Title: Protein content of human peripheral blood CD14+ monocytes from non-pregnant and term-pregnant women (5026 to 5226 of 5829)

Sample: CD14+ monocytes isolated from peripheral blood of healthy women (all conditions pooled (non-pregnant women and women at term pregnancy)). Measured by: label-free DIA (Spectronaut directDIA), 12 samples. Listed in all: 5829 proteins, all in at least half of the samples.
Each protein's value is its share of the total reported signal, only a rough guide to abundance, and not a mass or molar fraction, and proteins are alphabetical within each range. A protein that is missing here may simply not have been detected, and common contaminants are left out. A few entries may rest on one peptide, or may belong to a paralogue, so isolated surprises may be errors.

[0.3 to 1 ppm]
ABCB8 (Mitochondrial potassium channel ATP-binding subunit); ABHD13 (Protein ABHD13); AKT1S1 (Proline-rich AKT1 substrate 1); AMFR (E3 ubiquitin-protein ligase AMFR); AMT (Aminomethyltransferase, mitochondrial); ANAPC2 (Anaphase-promoting complex subunit 2); ANKRD13D (Ankyrin repeat domain-containing protein 13D); ANKRD49 (Ankyrin repeat domain-containing protein 49); ARHGAP10 (Rho GTPase-activating protein 10); ARMC6 (Armadillo repeat-containing protein 6); ARMC9 (LisH domain-containing protein ARMC9); ATP8B4 (Probable phospholipid-transporting ATPase IM); BAG2 (BAG family molecular chaperone regulator 2); BET1 (BET1 homolog); BNIP3L/BNIP3 (BCL2/adenovirus E1B 19 kDa protein-interacting protein 3-like); BRAF (Serine/threonine-protein kinase B-raf); BRI3 (Membrane protein BRI3).
BRPF1 (Peregrin); BTN3A3 (Butyrophilin subfamily 3 member A3); C15orf40 (UPF0235 protein C15orf40); C2orf76 (UPF0538 protein C2orf76); C4A/C4B (Complement C4-A); C4BPA (C4b-binding protein alpha chain); C4orf33 (UPF0462 protein C4orf33); CA4 (Carbonic anhydrase 4); CALHM6 (Calcium homeostasis modulator protein 6); CARD17P (Putative caspase recruitment domain-containing protein 17P); CBLL1 (E3 ubiquitin-protein ligase Hakai); CCDC86 (Coiled-coil domain-containing protein 86); CD226 (CD226 antigen); CDK2 (Cyclin-dependent kinase 2); CDK6 (Cyclin-dependent kinase 6); CDKAL1 (Threonylcarbamoyladenosine tRNA methylthiotransferase); CEBPD (CCAAT/enhancer-binding protein delta).
CEBPZ (CCAAT/enhancer-binding protein zeta); CHEK2 (Serine/threonine-protein kinase Chk2); CISD3 (CDGSH iron-sulfur domain-containing protein 3, mitochondrial); CLEC4E (C-type lectin domain family 4 member E); CLPTM1L (Lipid scramblase CLPTM1L); CLPX (ATP-dependent clpX-like chaperone, mitochondrial); CMTM5 (CKLF-like MARVEL transmembrane domain-containing protein 5); CNOT6L/CNOT6 (CCR4-NOT transcription complex subunit 6-like); CRACR2A (EF-hand calcium-binding domain-containing protein 4B); CRADD (Death domain-containing protein CRADD); CRISPLD2 (Cysteine-rich secretory protein LCCL domain-containing 2); CSH1/CSH2 (Chorionic somatomammotropin hormone 1); CTDSPL/CTDSP1 (CTD small phosphatase-like protein); CWC15 (Spliceosome-associated protein CWC15 homolog); CYP51A1 (Lanosterol 14-alpha demethylase); DCTN5 (Dynactin subunit 5); DNAJC21 (DnaJ homolog subfamily C member 21).
ECHDC3 (Enoyl-CoA hydratase domain-containing protein 3, mitochondrial); ELF1 (ETS-related transcription factor Elf-1); EMC7 (Endoplasmic reticulum membrane protein complex subunit 7); EMC8 (ER membrane protein complex subunit 8); ERG28 (Ergosterol biosynthetic protein 28 homolog); ESRRA (Steroid hormone receptor ERR1); FAM114A1 (Protein NOXP20); FAM3A (Protein FAM3A); FCHSD1 (F-BAR and double SH3 domains protein 1); FEZ2 (Fasciculation and elongation protein zeta-2); FLAD1 (FAD synthase); FOS (Protein c-Fos); FRY (Protein furry homolog); GEMIN2 (Gem-associated protein 2); GEMIN4 (Gem-associated protein 4); GLE1 (mRNA export factor GLE1); GPATCH11 (G patch domain-containing protein 11).
GPATCH8 (G patch domain-containing protein 8); GPR108 (Protein GPR108); GSDME (Gasdermin-E); GTF2A2 (Transcription initiation factor IIA subunit 2); HAUS5 (HAUS augmin-like complex subunit 5); HERC3 (Probable E3 ubiquitin-protein ligase HERC3); HPS6 (BLOC-2 complex member HPS6); IFI44 (Interferon-induced protein 44); IL10RB (Interleukin-10 receptor subunit beta); INPP5B (Type II inositol 1,4,5-trisphosphate 5-phosphatase); INTS2 (Integrator complex subunit 2); IP6K1 (Inositol hexakisphosphate kinase 1); ISG20 (Interferon-stimulated gene 20 kDa protein); ISG20L2 (Interferon-stimulated 20 kDa exonuclease-like 2); ITFG1 (T-cell immunomodulatory protein); ITSN1 (Intersectin-1); KCTD18 (BTB/POZ domain-containing protein KCTD18).
KXD1 (KxDL motif-containing protein 1); LRRC8A (Volume-regulated anion channel subunit LRRC8A); LRWD1 (Leucine-rich repeat and WD repeat-containing protein 1); MAGED2 (Melanoma-associated antigen D2); MAP4K2 (Mitogen-activated protein kinase kinase kinase kinase 2); MAPK8 (Mitogen-activated protein kinase 8); MAPRE3 (Microtubule-associated protein RP/EB family member 3); MARCKSL1 (MARCKS-related protein); MBD4 (Methyl-CpG-binding domain protein 4); MED28 (Mediator of RNA polymerase II transcription subunit 28); METTL5 (rRNA N(6)-adenosine-methyltransferase METTL5); MGME1 (Mitochondrial genome maintenance exonuclease 1); MINK1 (Misshapen-like kinase 1); MORC2 (ATPase MORC2); MPHOSPH8 (M-phase phosphoprotein 8); MRPL10 (Large ribosomal subunit protein uL10m); MRPL27 (Large ribosomal subunit protein bL27m).
MRPL30 (Large ribosomal subunit protein uL30m); MRPS12 (Small ribosomal subunit protein uS12m); MRPS14 (Small ribosomal subunit protein uS14m); MRPS25 (Small ribosomal subunit protein mS25); MT-ND3 (NADH-ubiquinone oxidoreductase chain 3); MT2A (Metallothionein-2); MUL1 (Mitochondrial ubiquitin ligase activator of NFKB 1); MVB12B (Multivesicular body subunit 12B); NATD1 (Protein NATD1); NIN (Ninein); NLE1 (Notchless protein homolog 1); NOTCH2 (Neurogenic locus notch homolog protein 2); NR2C2 (Nuclear receptor subfamily 2 group C member 2); NSMCE4A (Non-structural maintenance of chromosomes element 4 homolog A); OLR1 (Oxidized low-density lipoprotein receptor 1); OMA1 (Metalloendopeptidase OMA1, mitochondrial); OPLAH (5-oxoprolinase).
OTUD4 (OTU domain-containing protein 4); PACC1 (Proton-activated chloride channel); PAFAH2 (Platelet-activating factor acetylhydrolase 2, cytoplasmic); PCF11 (Pre-mRNA cleavage complex 2 protein Pcf11); PDK1 ([Pyruvate dehydrogenase (acetyl-transferring)] kinase isozyme 1, mitochondrial); PGS1 (CDP-diacylglycerol--glycerol-3-phosphate 3-phosphatidyltransferase, mitochondrial); PIK3R5 (Phosphoinositide 3-kinase regulatory subunit 5); POLD4 (DNA polymerase delta subunit 4); POLR1A (DNA-directed RNA polymerase I subunit RPA1); PRH1 (Salivary acidic proline-rich phosphoprotein 1/2); PRKX (cAMP-dependent protein kinase catalytic subunit PRKX); QRSL1 (Glutamyl-tRNA(Gln) amidotransferase subunit A, mitochondrial); RAB4A (Ras-related protein Rab-4A); RABAC1 (Prenylated Rab acceptor protein 1); RASA2 (Ras GTPase-activating protein 2); RBL2 (Retinoblastoma-like protein 2); RCHY1 (RING finger and CHY zinc finger domain-containing protein 1).
RETREG2 (Reticulophagy regulator 2); RGL2 (Ral guanine nucleotide dissociation stimulator-like 2); RGP1 (RAB6A-GEF complex partner protein 2); RIOX1 (Ribosomal oxygenase 1); RNF135 (E3 ubiquitin-protein ligase RNF135); RPP25L (Ribonuclease P protein subunit p25-like protein); S100A14 (Protein S100-A14); SCAF1 (Splicing factor, arginine/serine-rich 19); SDE2 (Splicing regulator SDE2); SEC22A (Vesicle-trafficking protein SEC22a); SELENOS (Selenoprotein S); SELENOW (Selenoprotein W); SENP7 (Sentrin-specific protease 7); SEPTIN10 (Septin-10); SEPTIN8 (Septin-8); SERPINC1 (Antithrombin-III); SETD1B (Histone-lysine N-methyltransferase SETD1B).
SFT2D3 (Vesicle transport protein SFT2C); SIKE1 (Suppressor of IKBKE 1); SIRT6 (NAD-dependent protein deacylase sirtuin-6); SLC27A2 (Long-chain fatty acid transport protein 2); SLC31A1 (High affinity copper uptake protein 1); SLC33A1 (Acetyl-coenzyme A transporter 1); SLC37A2 (Glucose-6-phosphate exchanger SLC37A2); SLC38A7 (Sodium-coupled neutral amino acid transporter 7); SLC39A7 (Zinc transporter SLC39A7); SLC43A2 (Large neutral amino acids transporter small subunit 4); SRCAP (Helicase SRCAP); TAB2 (TGF-beta-activated kinase 1 and MAP3K7-binding protein 2); TARBP2 (RISC-loading complex subunit TARBP2); TBL1X (F-box-like/WD repeat-containing protein TBL1X); TFEC (Transcription factor EC); TLK2 (Serine/threonine-protein kinase tousled-like 2); TMEM101 (Transmembrane protein 101).
TMEM176B (Transmembrane protein 176B); TMEM219 (Insulin-like growth factor-binding protein 3 receptor); TNFAIP3 (Tumor necrosis factor alpha-induced protein 3); TNFRSF1A (Tumor necrosis factor receptor superfamily member 1A); TNFSF13 (Tumor necrosis factor ligand superfamily member 13); TOMM7 (Mitochondrial import receptor subunit TOM7 homolog); TPRKB (EKC/KEOPS complex subunit TPRKB); TRAM2 (Translocating chain-associated membrane protein 2); TRIM27 (Zinc finger protein RFP); TRMT5 (tRNA (guanine(37)-N(1))-methyltransferase); TTC38 (Tetratricopeptide repeat protein 38); TTI1 (TELO2-interacting protein 1 homolog); TTI2 (TELO2-interacting protein 2); TUBGCP6 (Gamma-tubulin complex component 6); UBR3 (E3 ubiquitin-protein ligase UBR3); UNC119B (Protein unc-119 homolog B); UXT (Protein UXT).
VHL (von Hippel-Lindau disease tumor suppressor); VSNL1/HPCAL4 (Visinin-like protein 1); WASHC2A (WASH complex subunit 2A); WDR47 (WD repeat-containing protein 47); WDR83 (WD repeat domain-containing protein 83); XPNPEP3 (Xaa-Pro aminopeptidase 3); YJU2 (Splicing factor YJU2); ZC3H7A (Zinc finger CCCH domain-containing protein 7A); ZDHHC18 (Palmitoyltransferase ZDHHC18); ZFAND2B (AN1-type zinc finger protein 2B); ZFY/ZFX (Zinc finger Y-chromosomal protein); ZMAT2 (Zinc finger matrin-type protein 2); ZNF17 (Zinc finger protein 17); ZWILCH (Protein zwilch homolog).